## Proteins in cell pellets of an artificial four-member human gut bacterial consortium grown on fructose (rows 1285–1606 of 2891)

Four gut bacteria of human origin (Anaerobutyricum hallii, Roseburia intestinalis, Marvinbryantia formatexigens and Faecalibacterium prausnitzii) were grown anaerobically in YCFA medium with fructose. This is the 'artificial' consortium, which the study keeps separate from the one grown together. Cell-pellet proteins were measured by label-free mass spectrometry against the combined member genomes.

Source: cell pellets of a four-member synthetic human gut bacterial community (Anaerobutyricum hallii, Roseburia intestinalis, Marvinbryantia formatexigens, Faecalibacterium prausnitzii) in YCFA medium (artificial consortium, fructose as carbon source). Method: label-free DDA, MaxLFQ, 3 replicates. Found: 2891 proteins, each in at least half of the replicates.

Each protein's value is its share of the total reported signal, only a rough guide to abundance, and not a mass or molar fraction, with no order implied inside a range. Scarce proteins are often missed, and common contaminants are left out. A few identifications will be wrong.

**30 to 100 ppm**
Id	Protein	Matched species
CS3B02G186000.1.cds1		
EET58196.1	sodium pump decarboxylase, gamma subunit	Marvinbryantia formatexigens
EET58236.1	Creatinase	Marvinbryantia formatexigens
EET58256.1	glucose-1-phosphate adenylyltransferase, GlgD subunit	Marvinbryantia formatexigens
EET58426.1	ribosomal protein L27	Marvinbryantia formatexigens
EET58474.1	site-specific recombinase, phage integrase family	Marvinbryantia formatexigens
EET58499.1	hypothetical protein BRYFOR_09506	Marvinbryantia formatexigens
EET58624.1	putative transcription termination factor NusA	Marvinbryantia formatexigens
EET58648.1	ABC transporter, ATP-binding protein	Marvinbryantia formatexigens
EET59003.1	rubredoxin	Marvinbryantia formatexigens
EET59161.1	hypothetical protein BRYFOR_08875	Marvinbryantia formatexigens
EET59387.1	kinase, PfkB family	Marvinbryantia formatexigens
EET59552.1	hypothetical protein BRYFOR_08408	Marvinbryantia formatexigens
EET59558.1	toxic anion resistance protein TelA	Marvinbryantia formatexigens
EET59595.1	phosphorylase, glycogen/starch/alpha-glucan family	Marvinbryantia formatexigens
EET59603.1	proline--tRNA ligase	Marvinbryantia formatexigens
EET59775.1	cysteine--tRNA ligase	Marvinbryantia formatexigens
EET59792.1	L-arabinose isomerase	Marvinbryantia formatexigens
EET59876.1	orotidine 5'-phosphate decarboxylase	Marvinbryantia formatexigens
EET59896.1	hypothetical protein BRYFOR_08019	Marvinbryantia formatexigens
EET59963.1	ABC transporter, substrate-binding protein, family 5	Marvinbryantia formatexigens
EET60042.1	peptide deformylase	Marvinbryantia formatexigens
EET60069.1	cell division protein FtsZ	Marvinbryantia formatexigens
EET60193.1	chaperone protein DnaJ	Marvinbryantia formatexigens
EET60214.1	glutamate N-acetyltransferase/amino-acid acetyltransferase	Marvinbryantia formatexigens
EET60277.1	ABC transporter, solute-binding protein	Marvinbryantia formatexigens
EET60710.1	BMC domain protein	Marvinbryantia formatexigens
EET60829.1	periplasmic binding protein	Marvinbryantia formatexigens
EET60862.1	hypothetical protein BRYFOR_07325	Marvinbryantia formatexigens
EET61009.1	preprotein translocase, YajC subunit	Marvinbryantia formatexigens
EET61028.1	cysteine synthase A	Marvinbryantia formatexigens
EET61097.1	CobW/P47K family protein	Marvinbryantia formatexigens
EET61125.1	hypothetical protein BRYFOR_06770	Marvinbryantia formatexigens
EET61572.1	hypothetical protein BRYFOR_06255	Marvinbryantia formatexigens
EET61596.1	hypothetical protein BRYFOR_06279	Marvinbryantia formatexigens
EET61615.1	DNA-binding regulatory protein, YebC/PmpR family	Marvinbryantia formatexigens
EET61659.1	hypothetical protein BRYFOR_06342	Marvinbryantia formatexigens
EET61660.1	4Fe-4S binding domain protein	Marvinbryantia formatexigens
EET61753.1	N-acetylglucosamine-6-phosphate deacetylase	Marvinbryantia formatexigens
EET61878.1	hypothetical protein BRYFOR_06070	Marvinbryantia formatexigens
EET62125.1	ABC transporter, solute-binding protein	Marvinbryantia formatexigens
EET62203.1	ABC transporter, substrate-binding protein, family 5	Marvinbryantia formatexigens
EET62219.1	dihydrodipicolinate synthase	Marvinbryantia formatexigens
EET62315.1	putative leucine--tRNA ligase	Marvinbryantia formatexigens
EET62771.1	ribosomal protein L9	Marvinbryantia formatexigens
EET62819.1	mannitol dehydrogenase domain protein	Marvinbryantia formatexigens
EET62846.1	ABC transporter, solute-binding protein	Marvinbryantia formatexigens
EET62889.1	hypothetical protein BRYFOR_05240	Marvinbryantia formatexigens
WP_005344623.1	30S ribosomal protein S11	
WP_005344638.1	50S ribosomal protein L13	
WP_005347537.1	50S ribosomal protein L14	
WP_005347555.1	50S ribosomal protein L15	
WP_005922666.1	ThiF family adenylyltransferase	Faecalibacterium prausnitzii
WP_005928402.1	peptide chain release factor 3	Faecalibacterium prausnitzii
WP_005928475.1	aminotransferase class I/II-fold pyridoxal phosphate-dependent enzyme	Faecalibacterium prausnitzii
WP_005928516.1	Sapep family Mn(2+)-dependent dipeptidase	Faecalibacterium prausnitzii
WP_005928840.1	sugar transporter	Faecalibacterium prausnitzii
WP_005928855.1	ornithine carbamoyltransferase	Faecalibacterium prausnitzii
WP_005928891.1	Metal-dependent protein hydrolase	Faecalibacterium prausnitzii
WP_005928905.1	hypothetical protein	Faecalibacterium prausnitzii
WP_005928911.1	alpha/beta hydrolase	Faecalibacterium prausnitzii
WP_005928914.1	branched-chain amino acid aminotransferase	Faecalibacterium prausnitzii
WP_005928993.1	L-serine ammonia-lyase, iron-sulfur-dependent, subunit beta	Faecalibacterium prausnitzii
WP_005929018.1	galactose mutarotase	Faecalibacterium prausnitzii
WP_005929053.1	YfcE family phosphodiesterase	Faecalibacterium prausnitzii
WP_005929111.1	DNA gyrase subunit A	Faecalibacterium prausnitzii
WP_005929187.1	hypothetical protein	Faecalibacterium prausnitzii
WP_005929195.1	TrkA family potassium uptake protein	Faecalibacterium prausnitzii
WP_005929216.1	hypothetical protein	Faecalibacterium prausnitzii
WP_005929247.1	type III pantothenate kinase	Faecalibacterium prausnitzii
WP_005929265.1	carbamoyl-phosphate synthase large subunit	Faecalibacterium prausnitzii
WP_005929282.1	serine O-acetyltransferase	Faecalibacterium prausnitzii
WP_005929319.1	ABC transporter ATP-binding protein	Faecalibacterium prausnitzii
WP_005929346.1	dihydroxy-acid dehydratase	Faecalibacterium prausnitzii
WP_005929550.1	toxin-antitoxin system antitoxin component	Faecalibacterium prausnitzii
WP_005929599.1	DUF3048 domain-containing protein	Faecalibacterium prausnitzii
WP_005929618.1	helix-turn-helix transcriptional regulator	Faecalibacterium prausnitzii
WP_005930048.1	UDP-N-acetylmuramoyl-L-alanyl-D-glutamate--2,6-diaminopimelate ligase	Faecalibacterium prausnitzii
WP_005930056.1	undecaprenyldiphospho-muramoylpentapeptide beta-N-acetylglucosaminyltransferase	Faecalibacterium prausnitzii
WP_005930069.1	16S rRNA (cytosine(1402)-N(4))-methyltransferase RsmH	Faecalibacterium prausnitzii
WP_005930473.1	response regulator	Faecalibacterium prausnitzii
WP_005930988.1	Trk system potassium transporter TrkA	Faecalibacterium prausnitzii
WP_005931030.1	NAD(+) synthase	Faecalibacterium prausnitzii
WP_005931300.1	zinc dependent phospholipase C family protein	Faecalibacterium prausnitzii
WP_005931348.1	ABC transporter ATP-binding protein	Faecalibacterium prausnitzii
WP_005931481.1	transglycosylase domain-containing protein	Faecalibacterium prausnitzii
WP_005931565.1	hypothetical protein	Faecalibacterium prausnitzii
WP_005931608.1	type II restriction endonuclease NgoMIV	Faecalibacterium prausnitzii
WP_005932164.1	Ig domain-containing protein	Faecalibacterium prausnitzii
WP_005932195.1	phosphoribosylglycinamide formyltransferase	Faecalibacterium prausnitzii
WP_005932324.1	NfeD family protein	Faecalibacterium prausnitzii
WP_005932333.1	cell division protein ZapA	Faecalibacterium prausnitzii
WP_005932447.1	HD domain-containing protein	Faecalibacterium prausnitzii
WP_005932616.1	glycoside hydrolase family 3 protein	Faecalibacterium prausnitzii
WP_005932700.1	23S rRNA (adenine(2503)-C(2))-methyltransferase RlmN	Faecalibacterium prausnitzii
WP_005932725.1	glutamate-5-semialdehyde dehydrogenase	Faecalibacterium prausnitzii
WP_005932854.1	GNAT family N-acetyltransferase	Faecalibacterium prausnitzii
WP_005932873.1	YihA family ribosome biogenesis GTP-binding protein	Faecalibacterium prausnitzii
WP_005932913.1	tRNA 4-thiouridine(8) synthase ThiI	Faecalibacterium prausnitzii
WP_005932916.1	preprotein translocase subunit SecA	Faecalibacterium prausnitzii
WP_005932926.1	DegV family protein	Faecalibacterium prausnitzii
WP_005932969.1	agmatinase	Faecalibacterium prausnitzii
WP_005932972.1	aminotransferase class I/II-fold pyridoxal phosphate-dependent enzyme	Faecalibacterium prausnitzii
WP_005933031.1	PTS sugar transporter subunit IIB	Faecalibacterium prausnitzii
WP_005933052.1	TlpA family protein disulfide reductase	Faecalibacterium prausnitzii
WP_005933082.1	ATP synthase F1 subunit gamma	Faecalibacterium prausnitzii
WP_005933085.1	ATP synthase F0 subunit C	Faecalibacterium prausnitzii
WP_005933392.1	carbohydrate kinase family protein	Faecalibacterium prausnitzii
WP_005933838.1	homoserine dehydrogenase	Faecalibacterium prausnitzii
WP_005933894.1	Mrp/NBP35 family ATP-binding protein	Faecalibacterium prausnitzii
WP_005933954.1	insulinase family protein	Faecalibacterium prausnitzii
WP_005934257.1		Faecalibacterium prausnitzii
WP_005934353.1	ribosome biogenesis GTPase YlqF	Faecalibacterium prausnitzii
WP_005934514.1	nucleoside hydrolase	Faecalibacterium prausnitzii
WP_005934516.1	C39 family peptidase	Faecalibacterium prausnitzii
WP_005934518.1	uridine kinase	Faecalibacterium prausnitzii
WP_005934605.1	pectinesterase	Faecalibacterium prausnitzii
WP_005934623.1	ABC transporter ATP-binding protein	Faecalibacterium prausnitzii
WP_005934625.1	sugar O-acetyltransferase	Faecalibacterium prausnitzii
WP_005934652.1	GNAT family N-acetyltransferase	Faecalibacterium prausnitzii
WP_005934693.1	DUF1015 domain-containing protein	Faecalibacterium prausnitzii
WP_005934762.1	type I restriction-modification system subunit M	Faecalibacterium prausnitzii
WP_005934774.1	hypothetical protein	Faecalibacterium prausnitzii
WP_005934838.1	LacI family transcriptional regulator	Faecalibacterium prausnitzii
WP_005934866.1	Holliday junction branch migration DNA helicase RuvB	Faecalibacterium prausnitzii
WP_005934867.1	Holliday junction branch migration protein RuvA	Faecalibacterium prausnitzii
WP_005934872.1	VOC family protein	Faecalibacterium prausnitzii
WP_005934882.1	CDP-diacylglycerol--glycerol-3-phosphate 3-phosphatidyltransferase	Faecalibacterium prausnitzii
WP_005934956.1	acyl--CoA ligase	Faecalibacterium prausnitzii
WP_005935015.1	cobalt chelatase	Faecalibacterium prausnitzii
WP_005935040.1	carboxypeptidase M32	Faecalibacterium prausnitzii
WP_005935135.1	ABC transporter ATP-binding protein	Faecalibacterium prausnitzii
WP_005935167.1	hypothetical protein	Faecalibacterium prausnitzii
WP_005935188.1	ABC transporter ATP-binding protein	Faecalibacterium prausnitzii
WP_005935340.1	amino acid ABC transporter permease	Faecalibacterium prausnitzii
WP_005935536.1	phosphate acyltransferase PlsX	Faecalibacterium prausnitzii
WP_005935543.1	type I DNA topoisomerase	Faecalibacterium prausnitzii
WP_005935655.1	patatin family protein	Faecalibacterium prausnitzii
WP_005935899.1	cell division protein FtsK	Faecalibacterium prausnitzii
WP_005936432.1	AAA family ATPase	Faecalibacterium prausnitzii
WP_005936523.1	Lrp/AsnC family transcriptional regulator	Faecalibacterium prausnitzii
WP_005936533.1	GNAT family N-acetyltransferase	Faecalibacterium prausnitzii
WP_006855134.1	hypothetical protein	Roseburia intestinalis
WP_006855185.1	hypothetical protein	Roseburia intestinalis
WP_006855193.1	cell division ATP-binding protein FtsE	Roseburia intestinalis
WP_006855203.1	RNA-binding protein	Roseburia intestinalis
WP_006855247.1	pyridoxal phosphate-dependent aminotransferase	Roseburia intestinalis
WP_006855607.1	carbohydrate ABC transporter substrate-binding protein	Roseburia intestinalis
WP_006855620.1	alpha/beta hydrolase	Roseburia intestinalis
WP_006855621.1	methyl-accepting chemotaxis protein	Roseburia intestinalis
WP_006855640.1	phosphoribosylglycinamide formyltransferase	Roseburia intestinalis
WP_006855648.1	5-(carboxyamino)imidazole ribonucleotide mutase	
WP_006855684.1	ABC transporter ATP-binding protein	
WP_006855720.1	cyclic nucleotide-binding protein	Roseburia intestinalis
WP_006855758.1	imidazole glycerol phosphate synthase subunit HisF	Roseburia intestinalis
WP_006855759.1	imidazole glycerol phosphate synthase subunit HisH	Roseburia intestinalis
WP_006855803.1	MBL fold metallo-hydrolase	Roseburia intestinalis
WP_006855851.1	DUF4190 domain-containing protein	Roseburia intestinalis
WP_006855862.1	cyclomaltodextrinase	Roseburia intestinalis
WP_006855874.1	trypsin-like serine protease	Roseburia intestinalis
WP_006855921.1	DUF1653 domain-containing protein	Roseburia intestinalis
WP_006855928.1	ABC transporter ATP-binding protein	Roseburia intestinalis
WP_006855953.1	XTP/dITP diphosphatase	Roseburia intestinalis
WP_006855961.1	glutamate-5-semialdehyde dehydrogenase	Roseburia intestinalis
WP_006856014.1	gluconate 5-dehydrogenase	Roseburia intestinalis
WP_006856055.1	guanylate kinase	Roseburia intestinalis
WP_006856060.1	16S rRNA (guanine(966)-N(2))-methyltransferase RsmD	Roseburia intestinalis
WP_006856061.1	pantetheine-phosphate adenylyltransferase	Roseburia intestinalis
WP_006856186.1	kappa-carrageenase	Roseburia intestinalis
WP_006856207.1	low specificity L-threonine aldolase	Roseburia intestinalis
WP_006856260.1	cytidylate kinase-like family protein	Roseburia intestinalis
WP_006856277.1	UDP-N-acetylmuramate--L-alanine ligase	Roseburia intestinalis
WP_006856282.1	NTP transferase domain-containing protein	Roseburia intestinalis
WP_006856355.1	aminotransferase class I/II-fold pyridoxal phosphate-dependent enzyme	Roseburia intestinalis
WP_006856389.1	alpha-N-arabinofuranosidase	Roseburia intestinalis
WP_006856481.1	purine permease	Roseburia intestinalis
WP_006856512.1	hypothetical protein	Roseburia intestinalis
WP_006856623.1	sugar ABC transporter permease	Roseburia intestinalis
WP_006856627.1	LacI family transcriptional regulator	Roseburia intestinalis
WP_006856687.1	ABC transporter ATP-binding protein	Roseburia intestinalis
WP_006856695.1	hypothetical protein	Roseburia intestinalis
WP_006856752.1	hypothetical protein	Roseburia intestinalis
WP_006856947.1	septum formation inhibitor Maf	Roseburia intestinalis
WP_006856949.1	NAD(P)/FAD-dependent oxidoreductase	Roseburia intestinalis
WP_006856999.1		
WP_006857014.1	4-hydroxy-tetrahydrodipicolinate synthase	Roseburia intestinalis
WP_006857021.1	N-carbamoylputrescine amidase	Roseburia intestinalis
WP_006857055.1	biosynthetic-type acetolactate synthase large subunit	Roseburia intestinalis
WP_006857083.1	methyl-accepting chemotaxis protein	Roseburia intestinalis
WP_006857087.1	methionine--tRNA ligase	Roseburia intestinalis
WP_006857090.1	FAD-dependent oxidoreductase	Roseburia intestinalis
WP_006857093.1	glycerol kinase GlpK	Roseburia intestinalis
WP_006857125.1	Na/Pi cotransporter family protein	Roseburia intestinalis
WP_006857228.1	class I SAM-dependent rRNA methyltransferase	Roseburia intestinalis
WP_006857407.1	tRNA threonylcarbamoyladenosine dehydratase	Roseburia intestinalis
WP_006857409.1	aldo/keto reductase	Roseburia intestinalis
WP_006857466.1	hypothetical protein	Roseburia intestinalis
WP_006857470.1	chemotaxis protein CheD	Roseburia intestinalis
WP_006857471.1	chemotaxis protein CheC	Roseburia intestinalis
WP_006857473.1	chemotaxis response regulator protein-glutamate methylesterase	Roseburia intestinalis
WP_006857475.1	flagellar biosynthesis protein FlhF	Roseburia intestinalis
WP_006857489.1	flagellar hook-basal body complex protein	Roseburia intestinalis
WP_006857587.1	flagellar brake protein	Roseburia intestinalis
WP_006857650.1	polyprenyl synthetase family protein	Roseburia intestinalis
WP_006857737.1	DNA topoisomerase (ATP-hydrolyzing) subunit B	
WP_006857767.1	beta-glucosidase	Roseburia intestinalis
WP_006857775.1	F0F1 ATP synthase subunit B	Roseburia intestinalis
WP_006857824.1	aminotransferase class I/II-fold pyridoxal phosphate-dependent enzyme	Roseburia intestinalis
WP_006857920.1	ribonuclease J	Roseburia intestinalis
WP_006857924.1	tRNA 4-thiouridine(8) synthase ThiI	Roseburia intestinalis
WP_006857927.1	50S ribosomal protein L11 methyltransferase	Roseburia intestinalis
WP_006857932.1	ABC transporter substrate-binding protein/permease	Roseburia intestinalis
WP_006857936.1	bifunctional phosphoserine phosphatase/homoserine phosphotransferase ThrH	Roseburia intestinalis
WP_006857989.1	hypothetical protein	Roseburia intestinalis
WP_006858042.1	(d)CMP kinase	Roseburia intestinalis
WP_006858059.1	30S ribosome-binding factor RbfA	Roseburia intestinalis
WP_006858131.1	preprotein translocase subunit SecG	Roseburia intestinalis
WP_006858191.1	glycosyl hydrolase 43 family protein	
WP_006858202.1	DUF342 domain-containing protein	Roseburia intestinalis
WP_006858264.1	galactokinase	Roseburia intestinalis
WP_006858308.1	molybdopterin dehydrogenase	Roseburia intestinalis
WP_006858309.1	2Fe-2S iron-sulfur cluster binding domain-containing protein	Roseburia intestinalis
WP_006858330.1	methylglyoxal synthase	
WP_006858340.1	D-tyrosyl-tRNA(Tyr) deacylase	Roseburia intestinalis
WP_006858382.1	hypothetical protein	Roseburia intestinalis
WP_006858448.1	ATP-dependent metallopeptidase FtsH/Yme1/Tma family protein	Roseburia intestinalis
WP_006858541.1	signal recognition particle protein	Roseburia intestinalis
WP_006858561.1	23S rRNA (guanosine(2251)-2'-O)-methyltransferase RlmB	
WP_006858578.1	acyl-CoA thioesterase	Roseburia intestinalis
WP_006858601.1	serine hydrolase	Roseburia intestinalis
WP_006858608.1	RNA-binding transcriptional accessory protein	Roseburia intestinalis
WP_006858633.1	hypothetical protein	Roseburia intestinalis
WP_006858636.1	extracellular solute-binding protein	Roseburia intestinalis
WP_006858876.1	metal-dependent transcriptional regulator	Roseburia intestinalis
WP_006858921.1	RNA degradosome polyphosphate kinase	Roseburia intestinalis
WP_006859003.1	HD domain-containing protein	Roseburia intestinalis
WP_006859005.1	response regulator transcription factor	Roseburia intestinalis
WP_006859069.1	helix-turn-helix domain-containing protein	Roseburia intestinalis
WP_006859129.1	peptide chain release factor 1	
WP_006859153.1	methionyl-tRNA formyltransferase	Roseburia intestinalis
WP_006859176.1	peptide deformylase	Roseburia intestinalis
WP_006859256.1	Stk1 family PASTA domain-containing Ser/Thr kinase	Roseburia intestinalis
WP_006859401.1	AIM24 family protein	Roseburia intestinalis
WP_015520465.1	ATP-binding protein	Roseburia intestinalis
WP_015520466.1	Cof-type HAD-IIB family hydrolase	Roseburia intestinalis
WP_015520729.1	imidazoleglycerol-phosphate dehydratase HisB	Roseburia intestinalis
WP_015520760.1	FAD-dependent thymidylate synthase	Roseburia intestinalis
WP_015521110.1	preprotein translocase subunit SecE	
WP_015521580.1	amidophosphoribosyltransferase	Roseburia intestinalis
WP_015521587.1	galactose mutarotase	Roseburia intestinalis
WP_015522173.1	tRNA (cytidine(34)-2'-O)-methyltransferase	
WP_015522214.1	formate C-acetyltransferase	Roseburia intestinalis
WP_015522301.1	ribose 5-phosphate isomerase B	Roseburia intestinalis
WP_015522327.1	folate family ECF transporter S component	Roseburia intestinalis
WP_015559783.1	cupin domain-containing protein	Roseburia intestinalis
WP_015560519.1	NADP-dependent isocitrate dehydrogenase	Roseburia intestinalis
WP_015560648.1	homoserine O-succinyltransferase	Roseburia intestinalis
WP_015561195.1	HIT family protein	Roseburia intestinalis
WP_015561451.1	lactaldehyde reductase	Roseburia intestinalis
WP_021907125.1	hypothetical protein	
WP_021907282.1	pyridoxal 5'-phosphate synthase lyase subunit PdxS	
WP_021907677.1	co-chaperone GroES	
WP_021908062.1	50S ribosomal protein L17	
WP_021908168.1	50S ribosomal protein L20	
WP_021908291.1	50S ribosomal protein L19	
WP_022112191.1	response regulator transcription factor	Roseburia intestinalis
WP_022113200.1	ParA family protein	Roseburia intestinalis
WP_035393196.1	16S rRNA (uracil(1498)-N(3))-methyltransferase	Faecalibacterium prausnitzii
WP_035393214.1	esterase family protein	Faecalibacterium prausnitzii
WP_035393233.1	stage 0 sporulation family protein	Faecalibacterium prausnitzii
WP_035393327.1	3-phosphoserine/phosphohydroxythreonine transaminase	Faecalibacterium prausnitzii
WP_035393701.1	ROK family protein	Faecalibacterium prausnitzii
WP_035393714.1	sugar phosphate isomerase/epimerase	Faecalibacterium prausnitzii
WP_035393719.1	DNA polymerase III subunit gamma/tau	Faecalibacterium prausnitzii
WP_035393747.1	16S rRNA processing protein RimM	Faecalibacterium prausnitzii
WP_035393759.1	ATP-dependent zinc metalloprotease FtsH	Faecalibacterium prausnitzii
WP_035393799.1	ATP-binding protein	Faecalibacterium prausnitzii
WP_035393907.1	ATP-binding cassette domain-containing protein	Faecalibacterium prausnitzii
WP_035394001.1	dUTP diphosphatase	Faecalibacterium prausnitzii
WP_035394030.1	glycosyltransferase family 4 protein	Faecalibacterium prausnitzii
WP_035394041.1	ribosome small subunit-dependent GTPase A	Faecalibacterium prausnitzii
WP_035394063.1	peptide chain release factor 1	Faecalibacterium prausnitzii
WP_035394343.1	23S rRNA (uracil(1939)-C(5))-methyltransferase RlmD	Faecalibacterium prausnitzii
WP_035394417.1	cysteine hydrolase	Faecalibacterium prausnitzii
WP_035394508.1	TIGR03905 family TSCPD domain-containing protein	Faecalibacterium prausnitzii
WP_035394648.1	type 1 glutamine amidotransferase-like domain-containing protein	Faecalibacterium prausnitzii
WP_035395067.1	ATP-dependent chaperone ClpB	Faecalibacterium prausnitzii
WP_044998431.1	nucleoid-associated protein	Roseburia intestinalis
WP_044998453.1	substrate-binding domain-containing protein	Roseburia intestinalis
WP_044998471.1	3-hydroxyacyl-ACP dehydratase FabZ	Roseburia intestinalis
WP_044998497.1	bifunctional 5,10-methylenetetrahydrofolate dehydrogenase/5,10-methenyltetrahydrofolate cyclohydrolase	Roseburia intestinalis
WP_044998653.1	tagaturonate reductase	Roseburia intestinalis
WP_044998904.1	ROK family protein	Roseburia intestinalis
WP_044999180.1	DUF4446 family protein	Roseburia intestinalis
WP_044999409.1	3-dehydroquinate synthase	Roseburia intestinalis
WP_044999422.1	N-acetyl-gamma-glutamyl-phosphate reductase	Roseburia intestinalis
WP_044999432.1	elongation factor 4	Roseburia intestinalis
WP_055194038.1	UDP-galactopyranose mutase	Roseburia intestinalis
WP_082210781.1	cell division ATP-binding protein FtsE	Faecalibacterium prausnitzii
WP_082241366.1	transcription antitermination factor NusB	Roseburia intestinalis
WP_082241381.1	bifunctional glutamate N-acetyltransferase/amino-acid acetyltransferase ArgJ	Roseburia intestinalis
WP_096238871.1	phosphoenolpyruvate carboxykinase (ATP)	
WP_096239363.1	ATP-dependent Clp endopeptidase proteolytic subunit ClpP	Anaerobutyricum hallii
WP_096239402.1	acetate kinase	Anaerobutyricum hallii
WP_096239467.1	NADP-specific glutamate dehydrogenase	Anaerobutyricum hallii
WP_096239530.1	PTS mannose transporter subunit IIAB	Anaerobutyricum hallii
WP_096241216.1	transketolase	Anaerobutyricum hallii
WP_097770577.1	cyclodeaminase/cyclohydrolase family protein	Faecalibacterium prausnitzii
WP_097773359.1	virion core protein (lumpy skin disease virus)	Faecalibacterium prausnitzii
WP_099357172.1	hypothetical protein	Faecalibacterium prausnitzii
WP_099357193.1	molybdopterin dehydrogenase	Faecalibacterium prausnitzii
WP_099357218.1	M23 family metallopeptidase	Faecalibacterium prausnitzii
WP_099357219.1	FAD:protein FMN transferase	Faecalibacterium prausnitzii
WP_099357220.1	S1 RNA-binding domain-containing protein	Faecalibacterium prausnitzii
WP_099357279.1	molecular chaperone DnaK	Faecalibacterium prausnitzii
WP_099357299.1	excinuclease ABC subunit UvrA	Faecalibacterium prausnitzii
WP_118412991.1	CTP synthase	Roseburia intestinalis
WP_118772622.1	HAMP domain-containing protein	Roseburia intestinalis
WP_134523043.1	glycosyltransferase	Roseburia intestinalis
WP_134523055.1	glycosyl transferase	Roseburia intestinalis
WP_134523267.1	aminoacyl-histidine dipeptidase	Roseburia intestinalis
WP_147585100.1	phosphoribosylformylglycinamidine synthase	Faecalibacterium prausnitzii